Title: Mus musculus Fam83g (Protein FAM83G)

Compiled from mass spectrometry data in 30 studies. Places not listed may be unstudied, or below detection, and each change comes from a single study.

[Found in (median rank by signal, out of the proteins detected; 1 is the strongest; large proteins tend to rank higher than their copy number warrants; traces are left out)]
• intestinal crypts; rank 1000 of 4100 (1 study)
• MIN6 cells; rank 2000 of 8300 (1 study)
• MII oocytes; rank 1900 of 5200 (2 studies, 1300 to 2500)
• paw skin; rank 2200 of 6900 (2 studies, 1800 to 2500)
• full-grown oocytes; rank 1600 of 3800 (2 studies, 1400 to 1800)
• E0771 cells; rank 2100 of 6000 (1 study)
• oocytes; rank 1600 of 3600 (3 studies, 1100 to 1800)
• late 1-cell embryo; rank 2200 of 5200 (2 studies, 1300 to 3100)
• late 2-cell embryo; rank 2800 of 5200 (2 studies, 2200 to 3400)
• colon epithelial cells; rank 3600 of 7300 (2 studies, 3500 to 3800)
• Hepa 1-6 cells; rank 3800 of 6100 (2 studies, 2800 to 4700)
• pancreatic islets; rank 4600 of 8500 (2 studies, 4400 to 4700)
• ML-1 cells; rank 4300 of 7000 (1 study)
• MH22a cells; rank 4100 of 6300 (1 study)
• colon epithelium (Mus musculus with Citrobacter rodentium); rank 4400 of 6300 (1 study)

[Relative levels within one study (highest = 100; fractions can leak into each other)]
• MII oocytes 100, late 1-cell embryo 92, late 2-cell embryo 50, 4-cell embryo 37, down to 8-cell embryo 16
• paw skin 100

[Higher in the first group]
• primary B cells from mouse lymph nodes | activated vs naive | quantified only in Activated control (n=3)
• single pre-implantation mouse embryos | mTOR inhibitor (5 days) vs normal E4.5 | 2.2-fold (n=4)
• mouse embryonic fibroblasts and early iPSC colonies during reprogramming with Yamanaka factors | day 3 vs day 0 of reprogramming, wild-type | quantified only in WT day 3 (n=3)
• mouse EPP2 pancreatic cancer cells with doxycycline-induced Cas9 | Ctu1 knockout vs control, both with 50 nM rapamycin | 1.5-fold (n=5)
• mouse EPP2 pancreatic cancer cells with doxycycline-induced Cas9 | Elp3 knockout vs control, both with 50 nM rapamycin | 1.5-fold (n=5)
• mouse EPP2 pancreatic cancer cells with doxycycline-induced Cas9 | 50 nM rapamycin (40 h) vs DMSO in Elp3 knockout cells | 1.6-fold (n=5)
• mouse Hepa1-6 hepatoma cells | 6-AN/Cys@ZIF-8 (24 h) vs untreated | 2.2-fold (n=4)
• cultured mouse keratinocytes co-cultured with dermal fibroblasts | Foxn1 overexpression vs GFP control, both in hypoxia | 1.8-fold
• oocytes isolated from mouse ovaries | postnatal day 15 vs day 10 | 5.1-fold (n=6)
• oocytes isolated from mouse ovaries | postnatal day 21 vs day 15 | 1.7-fold (n=6)

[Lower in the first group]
• mouse oocytes and preimplantation embryos | 8-cell embryo vs 4-cell embryo | 2.3-fold (n=3)
• EpCAM+ colonic epithelial cells sorted from distal colon of C57BL/6 mice | wild-type C. rodentium-attached cells (6 dpi) vs uninfected | 2.1-fold (n=3)
• EpCAM+ colonic epithelial cells sorted from distal colon of C57BL/6 mice | CRM12 C. rodentium-attached cells (6 dpi) vs uninfected | 2.2-fold (n=3)
• mouse embryonic fibroblasts and early iPSC colonies during reprogramming with Yamanaka factors | CYLD-deficient vs wild-type, day 3 of reprogramming | quantified only in WT day 3 (n=3)
• mouse embryonic fibroblasts and early iPSC colonies during reprogramming with Yamanaka factors | CYLD-deficient vs wild-type, day 4 of reprogramming | 2.4-fold (n=3)
• cultured early preimplantation embryos of mice | untreated culture for 12 h vs 0 h | 2.2-fold (n=2)
• mouse oocytes and preimplantation embryos | late 2-cell embryo vs late 1-cell embryo | 1.8-fold (n=3)
• oocyte-like cells (mini-oocytes) induced in culture from mouse embryonic stem cells vs fully grown oocytes collected from ovaries of mice | 4F mini-oocytes (day 21) vs in vivo fully grown oocytes | 10-fold (n=3)
• oocyte-like cells (mini-oocytes) induced in culture from mouse embryonic stem cells vs fully grown oocytes collected from ovaries of mice | 8F mini-oocytes (day 21) vs in vivo fully grown oocytes | 8.1-fold (n=3)
• sorted male germ cells from mouse testis | early pachytene vs zygotene spermatocytes | 3-fold (n=3)

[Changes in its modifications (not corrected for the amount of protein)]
• S4 phosphorylation (A6ND36): Erk1-knockout, Erk2-null mouse embryonic stem cells expressing analogue-sensitive Erk2 Q103A and inducible cRAF-ErT2 | 4OHT induction of cRAF-ErT2 (2 h) vs non-induced, both with DMSO | 1.8-fold higher (n=3)